## ddx61, RNA helicase, Danio rerio

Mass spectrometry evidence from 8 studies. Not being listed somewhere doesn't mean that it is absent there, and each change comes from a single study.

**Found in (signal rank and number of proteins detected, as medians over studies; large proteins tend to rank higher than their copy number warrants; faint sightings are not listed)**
embryo: rank 860 of 5700 (2 studies, 640 to 1100)
liver: rank 1100 of 5200 (1 study)
larva: rank 1300 of 6000 (1 study)
endothelial cells: rank 990 of 2000 (1 study)
PAC2 cells: rank 1800 of 6400 (1 study)
atrium: rank 2500 of 5300 (1 study)
ventricle: rank 2500 of 5000 (1 study)
sperm: rank 3000 of 4700 (1 study)